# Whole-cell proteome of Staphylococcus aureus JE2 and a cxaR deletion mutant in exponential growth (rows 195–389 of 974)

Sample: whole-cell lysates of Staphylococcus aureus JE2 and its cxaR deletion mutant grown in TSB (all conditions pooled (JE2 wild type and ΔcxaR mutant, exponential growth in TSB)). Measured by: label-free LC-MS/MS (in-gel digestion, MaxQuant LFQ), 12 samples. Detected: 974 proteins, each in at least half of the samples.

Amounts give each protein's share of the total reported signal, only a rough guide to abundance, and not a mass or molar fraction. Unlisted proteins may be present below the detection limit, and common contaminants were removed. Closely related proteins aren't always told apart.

195. secA1 – Protein translocase subunit SecA 1 — 0.086%
196. SAUSA300_2358 – ABC transporter, permease protein — 0.086%
197. SAUSA300_0871 – Uncharacterized protein SAUSA300_0871 — 0.085%
198. upp – Uracil phosphoribosyltransferase — 0.085%
199. sufD – FeS assembly protein SufD — 0.084%
200. ccpA – Catabolite control protein A — 0.084%
201. fabG – 3-oxoacyl-[acyl-carrier-protein] reductase — 0.084%
202. ldh2 – L-lactate dehydrogenase 2 — 0.083%
203. SAUSA300_1652 – UspA domain-containing protein — 0.083%
204. folE2 – GTP cyclohydrolase FolE2 — 0.083%
205. sufC – FeS assembly ATPase SufC — 0.083%
206. frr – Ribosome-recycling factor — 0.082%
207. SAUSA300_1240 – UPF0154 protein SAUSA300_1240 — 0.082%
208. glmM – Phosphoglucosamine mutase — 0.082%
209. SAUSA300_0721 – Transferrin receptor — 0.082%
210. ilvE – Branched-chain-amino-acid aminotransferase — 0.081%
211. pbp2 – peptidoglycan glycosyltransferase — 0.081%
212. hemG – Coproporphyrinogen III oxidase — 0.08%
213. ssb – Single-stranded DNA-binding protein — 0.08%
214. nusA – Transcription termination/antitermination protein NusA — 0.079%
215. SAUSA300_1648 – Putative NADP-dependent malic enzyme — 0.079%
216. pdxT – Pyridoxal 5'-phosphate synthase subunit PdxT — 0.079%
217. ahpF – Alkyl hydroperoxide reductase subunit F — 0.079%
218. deoD – Purine nucleoside phosphorylase DeoD-type — 0.078%
219. SAUSA300_1136 – Ribosome biogenesis GTPase A — 0.077%
220. pheT – Phenylalanine--tRNA ligase beta subunit — 0.077%
221. ftsA – Cell division protein FtsA — 0.076%
222. SAUSA300_0555 – 3-hexulose-6-phosphate synthase — 0.076%
223. gyrA – DNA gyrase subunit A — 0.075%
224. SAUSA300_1863 – YtxH domain-containing protein — 0.075%
225. atpF – ATP synthase subunit b — 0.075%
226. sucC – Succinate--CoA ligase [ADP-forming] subunit beta — 0.074%
227. SAUSA300_0067 – Universal stress protein family — 0.073%
228. alaS – Alanine--tRNA ligase — 0.073%
229. cdr – Coenzyme A disulfide reductase — 0.071%
230. fabH – Beta-ketoacyl-[acyl-carrier-protein] synthase III — 0.071%
231. accC – Biotin carboxylase — 0.071%
232. SAUSA300_2639 – Cold shock protein CspA — 0.07%
233. rpsA – Small ribosomal subunit protein bS1 — 0.07%
234. cidC – Pyruvate oxidase — 0.068%
235. tarI1 – Ribitol-5-phosphate cytidylyltransferase 1 — 0.068%
236. SAUSA300_2328 – DUF4889 domain-containing protein — 0.068%
237. SAUSA300_1491 – Proline dipeptidase — 0.067%
238. rplI – Large ribosomal subunit protein bL9 — 0.067%
239. SAUSA300_0618 – ABC transporter, substrate-binding protein — 0.067%
240. leuS – Leucine--tRNA ligase — 0.067%
241. lipA – Lipoyl synthase — 0.066%
242. trmFO – Methylenetetrahydrofolate--tRNA-(uracil-5-)-methyltransferase TrmFO — 0.066%
243. rpoE – Probable DNA-directed RNA polymerase subunit delta — 0.065%
244. sucD – Succinate--CoA ligase — 0.064%
245. chdC – Coproheme decarboxylase — 0.063%
246. SAUSA300_0777 – Cold shock protein CspA — 0.063%
247. rpoD – RNA polymerase sigma factor SigA — 0.063%
248. hisS – Histidine--tRNA ligase — 0.062%
249. hpf – Ribosome hibernation promotion factor — 0.061%
250. SAUSA300_0274 – Uncharacterized protein — 0.061%
251. atpH – ATP synthase subunit delta — 0.061%
252. rho – Transcription termination factor Rho — 0.06%
253. fabZ – 3-hydroxyacyl-[acyl-carrier-protein] dehydratase FabZ — 0.06%
254. pflB – Formate acetyltransferase — 0.06%
255. SAUSA300_0251 – Putative teichoic acid biosynthesis protein — 0.06%
256. glk – Glucokinase — 0.059%
257. gltA – Citrate synthase — 0.059%
258. SAUSA300_0215 – Isoprenylcysteine carboxyl methyltransferase family protein — 0.059%
259. gyrB – DNA gyrase subunit B — 0.058%
260. ezrA – Septation ring formation regulator EzrA — 0.058%
261. gcvH – Glycine cleavage system H protein — 0.057%
262. lepA – Elongation factor 4 — 0.057%
263. dltD – Protein DltD — 0.057%
264. hpt – Hypoxanthine phosphoribosyltransferase — 0.057%
265. SAUSA300_1795 – UPF0342 protein SAUSA300_1795 — 0.057%
266. clpX – ATP-dependent Clp protease ATP-binding subunit ClpX — 0.056%
267. argS – Arginine--tRNA ligase — 0.056%
268. hslO – 33 kDa chaperonin — 0.055%
269. SAUSA300_2125 – Iron-sulfur cluster carrier protein — 0.055%
270. SAUSA300_1464 – Dihydrolipoamide acetyltransferase component of pyruvate dehydrogenase complex — 0.055%
271. cvfB – Conserved virulence factor B — 0.055%
272. pepS – Aminopeptidase PepS — 0.055%
273. trxA – Thioredoxin — 0.055%
274. SAUSA300_1536 – tRNA (N(6)-L-threonylcarbamoyladenosine(37)-C(2))-methylthiotransferase — 0.054%
275. SAUSA300_1683 – Chorismate mutase/phospho-2-dehydro-3-deoxyheptonate aldolase — 0.054%
276. prfA – Peptide chain release factor 1 — 0.054%
277. rocA – 1-pyrroline-5-carboxylate dehydrogenase — 0.053%
278. SAUSA300_0655 – Probable transcriptional regulatory protein SAUSA300_0655 — 0.053%
279. panB – 3-methyl-2-oxobutanoate hydroxymethyltransferase — 0.053%
280. ddh – D-lactate dehydrogenase — 0.053%
281. xpt – Xanthine phosphoribosyltransferase — 0.053%
282. SAUSA300_1252 – Amino acid carrier protein — 0.053%
283. SAUSA300_2254 – Putative 2-hydroxyacid dehydrogenase SAUSA300_2254 — 0.052%
284. SAUSA300_1729 – NERD domain-containing protein — 0.051%
285. fabD – Malonyl CoA-acyl carrier protein transacylase — 0.051%
286. rpmG2/rpmG1 – Large ribosomal subunit protein bL33B — 0.05%, seen in 9 of 12
287. SAUSA300_1118 – Uncharacterized protein — 0.05%
288. clpC – ATP-dependent Clp protease ATP-binding subunit ClpC — 0.05%
289. dat – D-alanine aminotransferase — 0.05%
290. SAUSA300_1369 – Pyridine nucleotide-disulfide oxidoreductase — 0.05%
291. sdhA – succinate dehydrogenase — 0.05%
292. rpmF – Large ribosomal subunit protein bL32 — 0.05%
293. hemL1 – Glutamate-1-semialdehyde 2,1-aminomutase 1 — 0.049%
294. mnmG – tRNA uridine 5-carboxymethylaminomethyl modification enzyme MnmG — 0.049%
295. SAUSA300_2085 – DUF2750 domain-containing protein — 0.049%
296. SAUSA300_1970 – Putative exonuclease — 0.049%
297. SAUSA300_2143 – DUF2273 domain-containing protein — 0.048%
298. SAUSA300_1216 – Cardiolipin synthase — 0.048%
299. SAUSA300_0939 – Glycosyl transferase, group 1 family protein — 0.048%
300. SAUSA300_1788 – YtxH domain-containing protein — 0.047%
301. SAUSA300_0355 – Probable acetyl-CoA acyltransferase — 0.047%
302. gpmA – 2,3-bisphosphoglycerate-dependent phosphoglycerate mutase — 0.047%
303. glpK – Glycerol kinase — 0.047%
304. femX – Lipid II:glycine glycyltransferase — 0.047%
305. SAUSA300_0668 – Uncharacterized protein — 0.047%
306. gudB – Glutamate dehydrogenase — 0.047%
307. cmk – Cytidylate kinase — 0.047%
308. hemL2 – Glutamate-1-semialdehyde 2,1-aminomutase 2 — 0.046%
309. cysS – Cysteine--tRNA ligase — 0.046%
310. SAUSA300_0252 – Glycosyl transferase, group 2 family protein — 0.046%
311. ychF – Ribosome-binding ATPase YchF — 0.046%
312. SAUSA300_2100 – Lytic regulatory protein — 0.046%
313. SAUSA300_1688 – Phenylalanyl-tRNA synthetase (Beta subunit) — 0.046%
314. rnr – Ribonuclease R — 0.046%
315. SAUSA300_1697 – Putative dipeptidase SAUSA300_1697 — 0.046%
316. SAUSA300_2357 – ABC transporter, ATP-binding protein — 0.046%
317. rlmN – Probable dual-specificity RNA methyltransferase RlmN — 0.045%
318. murC – UDP-N-acetylmuramate--L-alanine ligase — 0.045%
319. tdk – Thymidine kinase — 0.045%
320. tgt – Queuine tRNA-ribosyltransferase — 0.045%
321. SAUSA300_0453 – Nucleoid-associated protein SAUSA300_0453 — 0.044%
322. obg – GTPase Obg — 0.044%
323. plsX – Phosphate acyltransferase — 0.044%
324. accD – Acetyl-coenzyme A carboxylase carboxyl transferase subunit beta — 0.044%
325. secF – Multifunctional fusion protein — 0.044%
326. menG – Demethylmenaquinone methyltransferase — 0.044%
327. SAUSA300_1674 – Serine protease HtrA-like — 0.044%
328. SAUSA300_2453 – ABC transporter, ATP-binding protein — 0.044%
329. SAUSA300_1804 – Glucosamine-6-phosphate isomerase — 0.044%
330. murG – UDP-N-acetylglucosamine--N-acetylmuramyl-(pentapeptide) pyrophosphoryl-undecaprenol N-acetylglucosamine transferase — 0.043%
331. purA – Adenylosuccinate synthetase — 0.043%
332. SAUSA300_2317 – Putative zinc-binding dehydrogenase — 0.043%
333. era – GTPase Era — 0.043%
334. SAUSA300_1006 – UPF0637 protein SAUSA300_1006 — 0.043%
335. SAUSA300_2130 – Probable uridylyltransferase SAUSA300_2130 — 0.042%
336. SAUSA300_1844 – thioredoxin-dependent peroxiredoxin — 0.042%
337. purR – Pur operon repressor — 0.042%
338. SAUSA300_0649 – DUF47 domain-containing protein — 0.042%
339. murD – UDP-N-acetylmuramoylalanine--D-glutamate ligase — 0.042%
340. ligA – DNA ligase — 0.042%
341. SAUSA300_2136 – Iron compound ABC transporter, iron compound-binding protein — 0.041%
342. pyrD – Dihydroorotate dehydrogenase (quinone) — 0.041%
343. SAUSA300_0535 – Putative pyridoxal phosphate-dependent acyltransferase — 0.041%
344. rny – Ribonuclease Y — 0.041%
345. trpS – Tryptophan--tRNA ligase — 0.041%
346. opuD – Glycine betaine transporter opuD — 0.041%
347. SAUSA300_1495 – Uncharacterized protein — 0.041%
348. ddl – D-alanine--D-alanine ligase — 0.041%
349. queA – S-adenosylmethionine:tRNA ribosyltransferase-isomerase — 0.041%
350. hprK – HPr kinase/phosphorylase — 0.041%
351. SAUSA300_1673 – 1-acyl-sn-glycerol-3-phosphate acyltransferases — 0.04%
352. SAUSA300_0693 – Putative lipoprotein — 0.04%
353. SAUSA300_0601 – Hydrolase, alpha/beta hydrolase fold family — 0.04%
354. purD – Phosphoribosylamine--glycine ligase — 0.04%
355. rluB – Pseudouridine synthase — 0.04%
356. cshB – DEAD-box ATP-dependent RNA helicase CshB — 0.04%
357. SAUSA300_2258 – Putative formate dehydrogenase SAUSA300_2258 — 0.04%
358. SAUSA300_1465 – 2-oxoisovalerate dehydrogenase, E1 component, beta subunit — 0.04%
359. pheS – Phenylalanine--tRNA ligase alpha subunit — 0.04%
360. dps – General stress protein 20U — 0.04%
361. nadE – NH(3)-dependent NAD(+) synthetase — 0.04%
362. SAUSA300_1725 – Transaldolase — 0.039%
363. SAUSA300_1902 – Uncharacterized protein SAUSA300_1902 — 0.039%
364. SAUSA300_1583 – Rrf2 family transcriptional regulator — 0.039%
365. nagD – Acid sugar phosphatase — 0.039%
366. srrA – Transcriptional regulatory protein SrrA — 0.039%
367. deoB – Phosphopentomutase — 0.039%
368. carA – Carbamoyl-phosphate synthase small chain — 0.039%
369. nfo – Probable endonuclease 4 — 0.039%
370. SAUSA300_1155 – Zinc metalloprotease — 0.039%
371. nupC – Pyrimidine nucleoside transport protein — 0.039%
372. rex – Redox-sensing transcriptional repressor Rex — 0.038%
373. apt – Adenine phosphoribosyltransferase — 0.038%
374. SAUSA300_0177 – Acyl-CoA dehydrogenase — 0.038%
375. SAUSA300_2287 – Putative membrane protein — 0.038%, seen in 11 of 12
376. SAUSA300_1653 – UPF0173 metal-dependent hydrolase SAUSA300_1653 — 0.038%
377. murB – UDP-N-acetylenolpyruvoylglucosamine reductase — 0.037%
378. thiI – Probable tRNA sulfurtransferase — 0.037%
379. rsbW – Serine-protein kinase RsbW — 0.037%
380. SAUSA300_1892 – UPF0316 protein SAUSA300_1892 — 0.036%
381. SAUSA300_2076 – Putative aldehyde dehydrogenase — 0.036%
382. murT – Lipid II isoglutaminyl synthase (glutamine-hydrolyzing) subunit MurT — 0.036%
383. hslU – ATP-dependent protease ATPase subunit HslU — 0.036%
384. lctP – L-lactate permease — 0.036%
385. SAUSA300_1084 – YggT family protein — 0.036%, seen in 9 of 12
386. infA – Translation initiation factor IF-1 — 0.036%
387. ampA – Cytosol aminopeptidase — 0.036%
388. udk – Uridine kinase — 0.036%
389. SAUSA300_1624 – MutT/nudix family protein — 0.035%